**A0A0D9SAS7 (PX domain-containing protein) in Chlorocebus sabaeus**

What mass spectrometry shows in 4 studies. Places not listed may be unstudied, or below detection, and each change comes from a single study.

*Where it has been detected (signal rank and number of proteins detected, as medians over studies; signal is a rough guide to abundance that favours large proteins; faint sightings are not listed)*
  COS-7 cells: no. 1400 of 7900 (1 study)
  Vero E6 cells: no. 1800 of 6100 (1 study)
  Vero E6 cells (Chlorocebus sabaeus with Severe acute respiratory syndrome coronavirus 2): no. 1600 of 4400 (3 studies, 800 to 2800)